Protein content of nutrient-replete Trichodesmium erythraeum IMS101 grown at 750 ppm CO2 [1-192 of 1348]

This material is whole cells of the nitrogen-fixing marine cyanobacterium Trichodesmium erythraeum IMS101. The line had been selected for about seven years at 750 ppm CO2, a level projected for the end of this century. It was grown semi-continuously with ample iron (250 nM) and phosphate (10 µM) and no added combined nitrogen.

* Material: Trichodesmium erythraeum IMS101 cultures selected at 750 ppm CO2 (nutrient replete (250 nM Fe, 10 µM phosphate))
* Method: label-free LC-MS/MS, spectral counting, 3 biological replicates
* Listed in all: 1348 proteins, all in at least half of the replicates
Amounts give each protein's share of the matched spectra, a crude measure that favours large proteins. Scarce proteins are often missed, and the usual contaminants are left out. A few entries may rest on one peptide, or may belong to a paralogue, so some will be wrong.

1. gi|113477732 groEL gene product [1.3%]
2. gi|113476898 F0F1 ATP synthase subunit beta [1.1%]
3. gi|113474165 groEL gene product [1.1%]
4. gi|113474344 tuf gene product [1.1%]
5. gi|113475502 6-phosphogluconate dehydrogenase [0.88%]
6. gi|113476230 S-adenosyl-L-homocysteine hydrolase [0.79%]
7. gi|113474321 transketolase [0.72%]
8. gi|113477810 rbcL gene product [0.71%]
9. gi|113477557 nitrogenase molybdenum-iron protein subunit alpha [0.71%]
10. gi|113475044 dnaK gene product [0.69%]
11. gi|113477558 nitrogenase molybdenum-iron protein subunit beta [0.67%]
12. gi|113474565 transketolase [0.56%]
13. gi|113477125 allophycocyanin subunit beta [0.55%]
14. gi|113474669 5-methyltetrahydropteroyltriglutamate/homocysteine S-methyltransferase [0.53%]
15. gi|113477289 L-glutamine synthetase [0.52%]
16. gi|113477547 heat shock protein 90 [0.51%]
17. gi|113475840 F0F1 ATP synthase subunit alpha [0.51%]
18. gi|113476064 [0.5%]
19. gi|113477556 nitrogenase iron protein subunit NifH [0.48%]
20. gi|113475559 peptidase-like protein [0.47%]
21. gi|113477000 Cna B-type [0.46%]
22. gi|113474751 glpX gene product [0.46%]
23. gi|113477303 carbonate dehydratase [0.45%]
24. gi|113476890 pgk gene product [0.44%]
25. gi|113474176 transaldolase/EF-hand domain-containing protein [0.44%]
26. gi|113474786 phycobilisome protein [0.42%]
27. gi|113477519 fructose-1,6-bisphosphate aldolase [0.41%]
28. gi|113477460 glyceraldehyde-3-phosphate dehydrogenase [0.41%]
29. gi|113476263 nitroreductase [0.41%]
30. gi|113477306 microcompartments protein [0.4%]
31. gi|113476830 hypothetical protein [0.39%]
32. gi|113474533 glucose-6-phosphate 1-dehydrogenase [0.37%]
33. gi|113474293 hemolysin-type calcium-binding protein [0.36%]
34. gi|113476515 rpoB gene product [0.36%]
35. gi|113475349 flavodoxin FldA [0.35%]
36. gi|113474776 phycobilisome protein [0.35%]
37. gi|113477865 carbohydrate-selective porin OprB [0.35%]
38. gi|113475659 extracellular solute-binding protein [0.34%]
39. gi|113476891 extracellular solute-binding protein [0.34%]
40. gi|113478043 30S ribosomal protein S1 [0.34%]
41. gi|113477981 hypothetical protein [0.33%]
42. gi|113478041 S-adenosylmethionine synthetase [0.33%]
43. gi|113475234 polynucleotide phosphorylase/polyadenylase [0.33%]
44. gi|113474788 phycobilisome protein [0.33%]
45. gi|113477901 hypothetical protein [0.32%]
46. gi|113477043 sulfite reductase subunit beta [0.32%]
47. gi|113474335 glutamate synthase [0.31%]
48. gi|113477612 D-3-phosphoglycerate dehydrogenase [0.31%]
49. gi|113474949 peptidase M16C associated [0.31%]
50. gi|113477454 pgi gene product [0.31%]
51. gi|113474996 carbohydrate-selective porin OprB [0.3%]
52. gi|113475560 peptidase-like protein [0.29%]
53. gi|113474775 phycobilisome protein [0.29%]
54. gi|113476207 aldehyde dehydrogenase [0.29%]
55. gi|113477864 carbohydrate-selective porin OprB [0.29%]
56. gi|113476513 DNA-directed RNA polymerase subunit beta' [0.29%]
57. gi|113477413 translation initiation factor 2 [0.28%]
58. gi|113475994 peptidase S8/S53 subtilisin kexin sedolisin [0.28%]
59. gi|113475969 vesicle-fusing ATPase [0.28%]
60. gi|113477803 3-isopropylmalate dehydrogenase [0.28%]
61. gi|113477739 ketol-acid reductoisomerase [0.28%]
62. gi|113476707 serine--glyoxylate transaminase [0.28%]
63. gi|113475839 F0F1 ATP synthase subunit gamma [0.27%]
64. gi|113477132 oxidoreductase FAD/NAD(P)-binding protein [0.27%]
65. gi|113477275 beta-ketoacyl synthase [0.26%]
66. gi|113477129 phosphoribulokinase [0.26%]
67. gi|113474442 tig gene product [0.25%]
68. gi|113474169 glucose-methanol-choline oxidoreductase [0.25%]
69. gi|113474068 redoxin [0.25%]
70. gi|113478115 glutathione reductase [0.25%]
71. gi|113476893 [0.24%]
72. gi|113477219 FtsH peptidase [0.24%]
73. gi|113476711 dihydrolipoamide dehydrogenase [0.24%]
74. gi|113475370 fructose-bisphosphate aldolase [0.24%]
75. gi|113477795 glgC gene product [0.23%]
76. gi|113475629 cyanophycin synthetase [0.23%]
77. gi|113474534 OpcA protein [0.23%]
78. gi|113477354 phycobilisome linker polypeptide [0.23%]
79. gi|113474187 peptidase M1, membrane alanine aminopeptidase [0.23%]
80. gi|113477397 redoxin [0.23%]
81. gi|113478019 secA gene product [0.23%]
82. gi|113476098 UDP-glucose 6-dehydrogenase [0.22%]
83. gi|113478369 phycocyanin subunit beta [0.22%]
84. gi|113474696 argininosuccinate synthase [0.22%]
85. gi|113476213 ribulose-phosphate 3-epimerase [0.22%]
86. gi|113474997 cysteine synthase [0.21%]
87. gi|113475793 glgA gene product [0.21%]
88. gi|113476972 hemolysin-type calcium-binding protein [0.21%]
89. gi|113474993 photosystem II D2 protein (photosystem q(a) protein) [0.21%]
90. gi|113478049 psaA gene product [0.21%]
91. gi|113475499 branched-chain alpha-keto acid dehydrogenase subunit E2 [0.2%]
92. gi|113474933 translation elongation factor Ts (EF-Ts) [0.2%]
93. gi|113474515 bifunctional aconitate hydratase 2/2-methylisocitrate dehydratase [0.2%]
94. gi|113475505 glycogen branching protein [0.2%]
95. gi|113476462 carB gene product [0.2%]
96. gi|113477126 phycobilisome protein [0.2%]
97. gi|113474351 ribonuclease [0.19%]
98. gi|113474884 hypothetical protein [0.19%]
99. gi|113476808 PfkB protein [0.19%]
100. gi|113477249 photosystem I protein PsaD [0.19%]
101. gi|113474789 phycobilisome linker polypeptide [0.19%]
102. gi|113475609 hypothetical protein [0.19%]
103. gi|113474343 fusA gene product [0.19%]
104. gi|113474380 photosystem II 44 kDa subunit reaction center protein [0.19%]
105. gi|113475497 AMP-dependent synthetase and ligase [0.19%]
106. gi|113476382 eno gene product [0.18%]
107. gi|113475718 gatA gene product [0.18%]
108. gi|113475196 chromosome segregation ATPase-like protein [0.18%]
109. gi|113476970 hemolysin-type calcium-binding protein [0.18%]
110. gi|113476465 glyceraldehyde-3-phosphate dehydrogenase [0.18%]
111. gi|113474854 methionine synthase [0.18%]
112. gi|113474102 class V aminotransferase [0.18%]
113. gi|113474160 50S ribosomal protein L11 [0.18%]
114. gi|113477808 ribulose 1,5-bisphosphate carboxylase small subunit [0.18%]
115. gi|113475080 hemolysin-type calcium-binding protein [0.17%]
116. gi|113477525 phycobilisome linker polypeptide [0.17%]
117. gi|113477011 hypothetical protein [0.17%]
118. gi|113475716 pheT gene product [0.17%]
119. gi|113474456 hypothetical protein [0.17%]
120. gi|113477553 nitrogenase cofactor biosynthesis protein NifB [0.17%]
121. gi|113477167 glycogen/starch/alpha-glucan phosphorylase [0.17%]
122. gi|113476265 glyA gene product [0.17%]
123. gi|113476308 glycosyl transferase family protein [0.17%]
124. gi|113477282 dimethylaniline monooxygenase [0.17%]
125. gi|113475301 nucleoid protein Hbs [0.17%]
126. gi|113475715 FAD-dependent pyridine nucleotide-disulfide oxidoreductase [0.17%]
127. gi|113477841 GTP-binding protein TypA [0.16%]
128. gi|113476672 glycine amidinotransferase [0.16%]
129. gi|113475038 4-alpha-glucanotransferase [0.16%]
130. gi|113476951 L-proline dehydrogenase / delta-1-pyrroline-5-carboxylate dehydrogenase [0.16%]
131. gi|113477079 isoleucyl-tRNA synthetase [0.16%]
132. gi|113475595 acetolactate synthase [0.16%]
133. gi|113475851 phycobilisome linker polypeptide [0.16%]
134. gi|113475180 type 11 methyltransferase [0.16%]
135. gi|113476555 DNA-directed RNA polymerase subunit alpha [0.16%]
136. gi|113476547 3-dehydroquinate synthase [0.16%]
137. gi|113475527 transcriptional regulator AbrB [0.16%]
138. gi|113474322 3-oxoacyl-(acyl carrier protein) synthase II [0.16%]
139. gi|113475850 phycobilisome linker polypeptide [0.16%]
140. gi|113473955 dihydroxy-acid dehydratase [0.16%]
141. gi|113474276 UDP-sulfoquinovose synthase [0.15%]
142. gi|113475986 aspS gene product [0.15%]
143. gi|113475628 cyanophycinase [0.15%]
144. gi|113476429 acetolactate synthase 3 catalytic subunit [0.15%]
145. gi|113477524 phycobilisome linker polypeptide [0.15%]
146. gi|113476232 sat gene product [0.15%]
147. gi|113474902 purH gene product [0.15%]
148. gi|113475421 heat shock protein GrpE [0.15%]
149. gi|113476514 DNA-directed RNA polymerase subunit gamma [0.15%]
150. gi|113475824 phosphoglycerate mutase [0.15%]
151. gi|113477281 hypothetical protein [0.15%]
152. gi|113475841 F0F1 ATP synthase subunit delta [0.15%]
153. gi|113475182 sulfotransferase [0.15%]
154. gi|113477602 DNA gyrase subunit A [0.15%]
155. gi|113477420 malate dehydrogenase [0.15%]
156. gi|113475447 type 12 methyltransferase [0.15%]
157. gi|113474056 Rho termination factor-like protein [0.15%]
158. gi|113476562 rplO gene product [0.15%]
159. gi|113476337 glutamate-1-semialdehyde aminotransferase [0.15%]
160. gi|113474915 ndk gene product [0.15%]
161. gi|113474531 fructose-1,6-bisphosphatase [0.15%]
162. gi|113478335 hypothetical protein [0.15%]
163. gi|113477448 hypothetical protein [0.14%]
164. gi|113475971 gas vesicle synthesis proteinGvpLGvpF [0.14%]
165. gi|113478097 hypothetical protein [0.14%]
166. gi|113474342 30S ribosomal protein S7 [0.14%]
167. gi|113476563 rpsE gene product [0.14%]
168. gi|113477502 phage shock protein A PspA [0.14%]
169. gi|113476824 IMP dehydrogenase subunit [0.14%]
170. gi|113477554 class V aminotransferase [0.14%]
171. gi|113475541 hypothetical protein [0.14%]
172. gi|113475963 gas vesicle protein GvpN [0.14%]
173. gi|113477328 lipase [0.14%]
174. gi|113478283 hypothetical protein [0.14%]
175. gi|113476202 periplasmic protein TonB links inner and outer membranes-like [0.14%]
176. gi|113474075 3-deoxy-7-phosphoheptulonate synthase [0.14%]
177. gi|113478031 oligopeptidase A [0.14%]
178. gi|113477361 photosystem II manganese-stabilizing protein PsbO [0.14%]
179. gi|113474358 GDP-mannose 4,6-dehydratase [0.14%]
180. gi|113475208 [0.14%]
181. gi|113476580 NADH dehydrogenase I subunit N [0.14%]
182. gi|113473990 leucyl aminopeptidase [0.14%]
183. gi|113475961 arsenite-activated ATPase ArsA [0.14%]
184. gi|113475820 dihydroorotase [0.13%]
185. gi|113477457 hypothetical protein [0.13%]
186. gi|113475478 hypothetical protein [0.13%]
187. gi|113478077 RNA-binding region RNP-1 [0.13%]
188. gi|113477178 acetyl-CoA carboxylase biotin carboxylase subunit [0.13%]
189. gi|113476943 fabG gene product [0.13%]
190. gi|113477471 hypothetical protein [0.13%]
191. gi|113476720 sigma 54 modulation protein / 30S ribosomal protein S30P [0.13%]
192. gi|113475465 hypothetical protein [0.13%]

GroEL, ATP synthase beta and elongation factor Tu dominate the top of the list. Nitrogenase MoFe protein subunits and NifH sit close behind, alongside RuBisCO, glutamine synthetase and phycobilisome proteins. This reflects a photosynthetic cell that is fixing its own nitrogen.